Gallus gallus PLOD1 Procollagen-lysine,2-oxoglutarate 5-dioxygenase 1

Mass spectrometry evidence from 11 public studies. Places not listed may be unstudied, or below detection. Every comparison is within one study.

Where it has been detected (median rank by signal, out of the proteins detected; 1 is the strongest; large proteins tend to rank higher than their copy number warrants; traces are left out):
  eggshell — rank 42 of 95 (1 study)
  embryonic fibroblasts — rank 230 of 2300 (1 study)
  DF-1 cells (Gallus gallus with Infectious bursal disease virus) — rank 470 of 2900 (1 study)
  DF-1 cells — rank 480 of 2800 (1 study)
  chondrogenic micromass culture — rank 1100 of 5900 (1 study)
  bursa of Fabricius (Gallus gallus with Reticuloendotheliosis virus) — rank 1400 of 5600 (1 study)
  midbrain — rank 2300 of 5800 (1 study)
  DT40 cells — rank 3500 of 6100 (1 study)
  liver — rank 3300 of 5300 (1 study)
  brain — rank 3900 of 6300 (1 study)

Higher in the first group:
  chondrogenic micromass cultures from chicken embryonic limb bud chondroprogenitor cells | day 15 vs day 1 of chondrogenic culture | 6-fold (n=3)
  chondrogenic micromass cultures from chicken embryonic limb bud chondroprogenitor cells | day 6 vs day 1 of chondrogenic culture | 5.9-fold (n=3)

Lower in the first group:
  blood plasma of Ross 308 broiler chickens | resilient vs susceptible birds, 48 h after H7N1 HPAIV infection | quantified only in susceptible 48 h (n=2)

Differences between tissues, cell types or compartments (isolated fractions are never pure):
  Gallus gallus embryo cells | migrasomes (collagen) vs cell body | 3.6-fold higher (n=3)
  Gallus gallus embryo cells | migrasomes (trypsin) vs cell body | 3-fold higher (n=2)